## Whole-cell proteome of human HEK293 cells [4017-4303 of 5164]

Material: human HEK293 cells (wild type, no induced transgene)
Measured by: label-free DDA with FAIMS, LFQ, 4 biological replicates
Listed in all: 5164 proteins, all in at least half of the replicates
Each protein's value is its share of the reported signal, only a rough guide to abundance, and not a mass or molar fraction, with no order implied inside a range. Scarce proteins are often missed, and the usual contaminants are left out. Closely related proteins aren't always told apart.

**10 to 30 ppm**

| gene | name |
| --- | --- |
| ABHD14B | Putative protein-lysine deacylase ABHD14B |
| ABHD16A | Phosphatidylserine lipase ABHD16A |
| ACBD5 | Acyl-CoA-binding domain-containing protein 5 |
| ADAM9 | Disintegrin and metalloproteinase domain-containing protein 9 |
| ADD2 | Beta-adducin |
| ADI1 | Acireductone dioxygenase |
| AGPAT3 | 1-acyl-sn-glycerol-3-phosphate acyltransferase gamma |
| AIDA | Axin interactor, dorsalization-associated protein |
| AKAP10 | A-kinase anchor protein 10, mitochondrial |
| AKT3 | RAC-gamma serine/threonine-protein kinase |
| ANKRD16 | Ankyrin repeat domain-containing protein 16 |
| ANKS1A | Ankyrin repeat and SAM domain-containing protein 1A |
| ANKZF1 | tRNA endonuclease ANKZF1 |
| ANO6 | Anoctamin-6 |
| APOOL | MICOS complex subunit MIC27 |
| ARHGAP35 | Rho GTPase-activating protein 35 |
| ARL5B/ARL5A | ADP-ribosylation factor-like protein 5B |
| ASAH1 | Acid ceramidase |
| ATF7 | Cyclic AMP-dependent transcription factor ATF-7 |
| ATG16L1 | Autophagy-related protein 16-1 |
| ATP2B4 | Plasma membrane calcium-transporting ATPase 4 |
| BCOR | BCL-6 corepressor |
| BRD9 | Bromodomain-containing protein 9 |
| C11orf98 | Uncharacterized protein C11orf98 |
| C2CD5 | C2 domain-containing protein 5 |
| CALCOCO2 | Calcium-binding and coiled-coil domain-containing protein 2 |
| CAMKK1 | Calcium/calmodulin-dependent protein kinase kinase 1 |
| CARNMT1 | Carnosine N-methyltransferase |
| CASP2 | Caspase-2 |
| CD46 | Membrane cofactor protein |
| CD99L2 | CD99 antigen-like protein 2 |
| CDC42EP1 | Cdc42 effector protein 1 |
| CDK5RAP2 | CDK5 regulatory subunit-associated protein 2 |
| CDK8/CDK19 | Cyclin-dependent kinase 8 |
| CEP170B | Centrosomal protein of 170 kDa protein B |
| CEP192 | Centrosomal protein of 192 kDa |
| CFAP97 | Cilia- and flagella-associated protein 97 |
| CHAC2 | Glutathione-specific gamma-glutamylcyclotransferase 2 |
| CHEK1 | Serine/threonine-protein kinase Chk1 |
| CIAO3 | Cytosolic iron-sulfur assembly component 3 |
| CLDND1 | Claudin domain-containing protein 1 |
| CLK3 | Dual specificity protein kinase CLK3 |
| COA7 | Cytochrome c oxidase assembly factor 7 |
| COG1 | Conserved oligomeric Golgi complex subunit 1 |
| COG3 | Conserved oligomeric Golgi complex subunit 3 |
| COQ8B | Atypical kinase COQ8B, mitochondrial |
| CORO1A | Coronin-1A |
| COX11 | Cytochrome c oxidase assembly protein COX11, mitochondrial |
| CUL7 | Cullin-7 |
| CXXC1 | CXXC-type zinc finger protein 1 |
| CYBC1 | Cytochrome b-245 chaperone 1 |
| DCUN1D1 | DCN1-like protein 1 |
| DHODH | Dihydroorotate dehydrogenase (quinone), mitochondrial |
| DHX33 | ATP-dependent RNA helicase DHX33 |
| DHX35 | Probable ATP-dependent RNA helicase DHX35 |
| DIAPH2 | Protein diaphanous homolog 2 |
| DIS3L2 | DIS3-like exonuclease 2 |
| DLG3 | Disks large homolog 3 |
| DLGAP5 | Disks large-associated protein 5 |
| DNAJC13 | DnaJ homolog subfamily C member 13 |
| DNAJC16 | DnaJ homolog subfamily C member 16 |
| DNMT3A | DNA (cytosine-5)-methyltransferase 3A |
| DOCK4 | Dedicator of cytokinesis protein 4 |
| DYNC2I1 | Cytoplasmic dynein 2 intermediate chain 1 |
| EEF2K | Eukaryotic elongation factor 2 kinase |
| EIF4E2 | Eukaryotic translation initiation factor 4E type 2 |
| EML1 | Echinoderm microtubule-associated protein-like 1 |
| EPHX2 | Bifunctional epoxide hydrolase 2 |
| EPS8 | Epidermal growth factor receptor kinase substrate 8 |
| ERCC1 | DNA excision repair protein ERCC-1 |
| ERCC3 | General transcription and DNA repair factor IIH helicase/translocase subunit XPB |
| ERF | ETS domain-containing transcription factor ERF |
| ERLEC1 | Endoplasmic reticulum lectin 1 |
| ESCO2 | N-acetyltransferase ESCO2 |
| ESRP2 | Epithelial splicing regulatory protein 2 |
| EXD2 | Exonuclease 3'-5' domain-containing protein 2 |
| EYA3 | Protein phosphatase EYA3 |
| EZH2 | Histone-lysine N-methyltransferase EZH2 |
| FAM8A1 | Protein FAM8A1 |
| FARS2 | Phenylalanine--tRNA ligase, mitochondrial |
| FIBP | Acidic fibroblast growth factor intracellular-binding protein |
| FNBP1L | Formin-binding protein 1-like |
| FSTL1 | Follistatin-related protein 1 |
| FYN | Tyrosine-protein kinase Fyn |
| GARRE1 | Granule associated Rac and RHOG effector protein 1 |
| GCFC2 | Intron Large complex component GCFC2 |
| GEMIN8 | Gem-associated protein 8 |
| GLE1 | mRNA export factor GLE1 |
| GOLM2 | Protein GOLM2 |
| GPN3 | GPN-loop GTPase 3 |
| GPR107 | Protein GPR107 |
| GPR89B/GPR89A | Golgi pH regulator B |
| GPX8 | Probable glutathione peroxidase 8 |
| GSTA4 | Glutathione S-transferase A4 |
| GTPBP2 | GTP-binding protein 2 |
| GUCY1B1 | Guanylate cyclase soluble subunit beta-1 |
| GULP1 | PTB domain-containing engulfment adapter protein 1 |
| HARS2 | Histidine--tRNA ligase, mitochondrial |
| HDAC7 | Histone deacetylase 7 |
| HDDC3 | Guanosine-3',5'-bis(diphosphate) 3'-pyrophosphohydrolase MESH1 |
| HELZ | Probable helicase with zinc finger domain |
| HINT3 | Adenosine 5'-monophosphoramidase HINT3 |
| HSPA12A | Heat shock 70 kDa protein 12A |
| HTRA2 | Serine protease HTRA2, mitochondrial |
| INCENP | Inner centromere protein |
| INTS10 | Integrator complex subunit 10 |
| INTS8 | Integrator complex subunit 8 |
| IPO13 | Importin-13 |
| IQCB1 | IQ calmodulin-binding motif-containing protein 1 |
| IRF2BPL | Probable E3 ubiquitin-protein ligase IRF2BPL |
| ITCH | E3 ubiquitin-protein ligase Itchy homolog |
| IVNS1ABP | Influenza virus NS1A-binding protein |
| JAGN1 | Protein jagunal homolog 1 |
| KDM5D | Lysine-specific demethylase 5D |
| KDM6A | Lysine-specific demethylase 6A |
| KIAA1143 | Uncharacterized protein KIAA1143 |
| KIF14 | Kinesin-like protein KIF14 |
| KIF5C/KIF5A | Kinesin heavy chain isoform 5C |
| KIN | DNA/RNA-binding protein KIN17 |
| KLHL7 | Kelch-like protein 7 |
| L2HGDH | L-2-hydroxyglutarate dehydrogenase, mitochondrial |
| L3MBTL2 | Lethal(3)malignant brain tumor-like protein 2 |
| LENG1 | Leukocyte receptor cluster member 1 |
| LUZP1 | Leucine zipper protein 1 |
| LYN | Tyrosine-protein kinase Lyn |
| MAN2A1 | Alpha-mannosidase 2 |
| MAP2K6 | Dual specificity mitogen-activated protein kinase kinase 6 |
| MAP3K20 | Mitogen-activated protein kinase kinase kinase 20 |
| MAPKAPK2 | MAP kinase-activated protein kinase 2 |
| MET | Hepatocyte growth factor receptor |
| METTL14 | N(6)-adenosine-methyltransferase non-catalytic subunit METTL14 |
| METTL15 | 12S rRNA N(4)-cytidine methyltransferase METTL15 |
| MGRN1 | E3 ubiquitin-protein ligase MGRN1 |
| MIB1 | E3 ubiquitin-protein ligase MIB1 |
| MMS22L | Protein MMS22-like |
| MPC2 | Mitochondrial pyruvate carrier 2 |
| MPHOSPH8 | M-phase phosphoprotein 8 |
| MRGBP | MRG/MORF4L-binding protein |
| MRPL23 | Large ribosomal subunit protein uL23m |
| MRPL28 | Large ribosomal subunit protein bL28m |
| MRPL34 | Large ribosomal subunit protein bL34m |
| MRPL42 | Large ribosomal subunit protein mL42 |
| MRPL49 | Large ribosomal subunit protein mL49 |
| MSTO1 | Protein misato homolog 1 |
| MTA3 | Metastasis-associated protein MTA3 |
| MTFP1 | Mitochondrial fission process protein 1 |
| MTMR3 | Phosphatidylinositol-3,5-bisphosphate 3-phosphatase MTMR3 |
| MTRES1 | Mitochondrial transcription rescue factor 1 |
| MTRF1 | Peptide chain release factor 1, mitochondrial |
| NAA20 | N-alpha-acetyltransferase 20 |
| NADK | NAD kinase |
| NCAM1 | Neural cell adhesion molecule 1 |
| NDUFAF3 | NADH dehydrogenase [ubiquinone] 1 alpha subcomplex assembly factor 3 |
| NDUFAF7 | Protein arginine methyltransferase NDUFAF7, mitochondrial |
| NDUFB3 | NADH dehydrogenase [ubiquinone] 1 beta subcomplex subunit 3 |
| NDUFB6 | NADH dehydrogenase [ubiquinone] 1 beta subcomplex subunit 6 |
| NEU1 | Sialidase-1 |
| NEURL4 | Neuralized-like protein 4 |
| NF2 | Merlin |
| NFATC2IP | NFATC2-interacting protein |
| NFKB2 | Nuclear factor NF-kappa-B p100 subunit |
| NGLY1 | Peptide-N(4)-(N-acetyl-beta-glucosaminyl)asparagine amidase |
| NIBAN1 | Protein Niban 1 |
| NME7 | Nucleoside diphosphate kinase homolog 7 |
| NOL12 | Nucleolar protein 12 |
| NOTCH2 | Neurogenic locus notch homolog protein 2 |
| NRP1 | Neuropilin-1 |
| NSD3 | Histone-lysine N-methyltransferase NSD3 |
| NSUN4 | 5-cytosine rRNA methyltransferase NSUN4 |
| NT5C | 5'(3')-deoxyribonucleotidase, cytosolic type |
| NT5DC3 | 5'-nucleotidase domain-containing protein 3 |
| NUDT15 | Nucleotide triphosphate diphosphatase NUDT15 |
| PARD3 | Partitioning defective 3 homolog |
| PARG | Poly(ADP-ribose) glycohydrolase |
| PARP2 | Poly [ADP-ribose] polymerase 2 |
| PDF | Peptide deformylase, mitochondrial |
| PDIA5 | Protein disulfide-isomerase A5 |
| PDLIM3 | PDZ and LIM domain protein 3 |
| PDPK1/PDPK2P | 3-phosphoinositide-dependent protein kinase 1 |
| PEX11B | Peroxisomal membrane protein 11B |
| PHF14 | PHD finger protein 14 |
| PIBF1 | Progesterone-induced-blocking factor 1 |
| PIK3C3 | Phosphatidylinositol 3-kinase catalytic subunit type 3 |
| PNPO | Pyridoxine-5'-phosphate oxidase |
| POGLUT2 | Protein O-glucosyltransferase 2 |
| PRKAA2 | 5'-AMP-activated protein kinase catalytic subunit alpha-2 |
| PRKCA | Protein kinase C alpha type |
| PRKCD | Protein kinase C delta type |
| PSD3 | PH and SEC7 domain-containing protein 3 |
| PTCD1 | Pentatricopeptide repeat-containing protein 1, mitochondrial |
| PTDSS1 | Phosphatidylserine synthase 1 |
| PTDSS2 | Phosphatidylserine synthase 2 |
| PTEN | Phosphatidylinositol 3,4,5-trisphosphate 3-phosphatase and dual-specificity protein phosphatase PTEN |
| PTER | N-acetyltaurine hydrolase |
| PTGR3 | Prostaglandin reductase 3 |
| PTPN2 | Tyrosine-protein phosphatase non-receptor type 2 |
| PTPRS | Receptor-type tyrosine-protein phosphatase S |
| RAB8B | Ras-related protein Rab-8B |
| RABEP2 | Rab GTPase-binding effector protein 2 |
| RABL3 | Rab-like protein 3 |
| RAD17 | Cell cycle checkpoint protein RAD17 |
| RAD18 | E3 ubiquitin-protein ligase RAD18 |
| RAI1 | Retinoic acid-induced protein 1 |
| RANBP6 | Ran-binding protein 6 |
| RAVER2 | Ribonucleoprotein PTB-binding 2 |
| RBM19 | Probable RNA-binding protein 19 |
| RBM33 | RNA-binding protein 33 |
| RBM7 | RNA-binding protein 7 |
| RBPJ | Recombining binding protein suppressor of hairless |
| RCC1L | RCC1-like G exchanging factor-like protein |
| RDH14 | Retinol dehydrogenase 14 |
| RFX1 | MHC class II regulatory factor RFX1 |
| RILPL1 | RILP-like protein 1 |
| RMC1 | Regulator of MON1-CCZ1 complex |
| RNF113A | E3 ubiquitin-protein ligase RNF113A |
| RNF126 | E3 ubiquitin-protein ligase RNF126 |
| ROCK1 | Rho-associated protein kinase 1 |
| ROR2 | Tyrosine-protein kinase transmembrane receptor ROR2 |
| RPP21 | Ribonuclease P protein subunit p21 |
| RWDD2B | RWD domain-containing protein 2B |
| SAC3D1 | SAC3 domain-containing protein 1 |
| SCFD2 | Sec1 family domain-containing protein 2 |
| SELENOO | Protein adenylyltransferase SelO, mitochondrial |
| SEPHS2 | Selenide, water dikinase 2 |
| SERINC1 | Serine incorporator 1 |
| SF3B6 | Splicing factor 3B subunit 6 |
| SGK3 | Serine/threonine-protein kinase Sgk3 |
| SH3BGRL2 | SH3 domain-binding glutamic acid-rich-like protein 2 |
| SIRT6 | NAD-dependent protein deacylase sirtuin-6 |
| SKA3 | Spindle and kinetochore-associated protein 3 |
| SLC25A12 | Electrogenic aspartate/glutamate antiporter SLC25A12, mitochondrial |
| SLC25A17 | Peroxisomal membrane protein PMP34 |
| SLC33A1 | Acetyl-coenzyme A transporter 1 |
| SLC39A6 | Zinc transporter ZIP6 |
| SOWAHC | Ankyrin repeat domain-containing protein SOWAHC |
| SPATS2 | Spermatogenesis-associated serine-rich protein 2 |
| SPINT2 | Kunitz-type protease inhibitor 2 |
| SPRYD7 | SPRY domain-containing protein 7 |
| SUFU | Suppressor of fused homolog |
| TACC1 | Transforming acidic coiled-coil-containing protein 1 |
| TAF5L | TAF5-like RNA polymerase II p300/CBP-associated factor-associated factor 65 kDa subunit 5L |
| TAP2 | Antigen peptide transporter 2 |
| TARS3 | Threonine--tRNA ligase 2, cytoplasmic |
| TBC1D22A | TBC1 domain family member 22A |
| TBP/TBPL2 | TATA-box-binding protein |
| TCEAL4 | Transcription elongation factor A protein-like 4 |
| TENT4B | Terminal nucleotidyltransferase 4B |
| THAP11 | THAP domain-containing protein 11 |
| TLE1 | Transducin-like enhancer protein 1 |
| TMEM11 | Transmembrane protein 11, mitochondrial |
| TMEM160 | Transmembrane protein 160 |
| TMEM161A | Transmembrane protein 161A |
| TMEM208 | Transmembrane protein 208 |
| TMX4 | Thioredoxin-related transmembrane protein 4 |
| TRAPPC11 | Trafficking protein particle complex subunit 11 |
| TRAPPC12 | Trafficking protein particle complex subunit 12 |
| TRAPPC4 | Trafficking protein particle complex subunit 4 |
| TRAPPC8 | Trafficking protein particle complex subunit 8 |
| TRIM4 | E3 ubiquitin-protein ligase TRIM4 |
| TRIM56 | E3 ubiquitin-protein ligase TRIM56 |
| TRIM9 | E3 ubiquitin-protein ligase TRIM9 |
| TRIP10 | Cdc42-interacting protein 4 |
| TSEN2 | tRNA-splicing endonuclease subunit Sen2 |
| TSPAN6 | Tetraspanin-6 |
| TXNDC15 | Thioredoxin domain-containing protein 15 |
| UBL5 | Ubiquitin-like protein 5 |
| USP3 | Ubiquitin carboxyl-terminal hydrolase 3 |
| VPS11 | Vacuolar protein sorting-associated protein 11 homolog |
| VPS35L | VPS35 endosomal protein-sorting factor-like |
| VRK3 | Serine/threonine-protein kinase VRK3 |
| VTI1A | Vesicle transport through interaction with t-SNAREs homolog 1A |
| WASH3P/WASH2P/WASHC1 | Putative WAS protein family homolog 3 |
| WASHC3 | WASH complex subunit 3 |
| WDR24 | GATOR2 complex protein WDR24 |
| WDR48 | WD repeat-containing protein 48 |
| WDR54 | WD repeat-containing protein 54 |
| WIPF2 | WAS/WASL-interacting protein family member 2 |
| WRAP53 | Telomerase Cajal body protein 1 |
| WRAP73 | WD repeat-containing protein WRAP73 |
| YOD1 | Ubiquitin thioesterase OTU1 |
| YRDC | Threonylcarbamoyl-AMP synthase |
| ZDHHC13 | Palmitoyltransferase ZDHHC13 |
| ZNF280C | Zinc finger protein 280C |
| ZNF346 | Zinc finger protein 346 |
| ZNF687 | Zinc finger protein 687 |
| ZNG1A/ZNG1B/ZNG1E/… | Zinc-regulated GTPase metalloprotein activator 1A |
| ZWILCH | Protein zwilch homolog |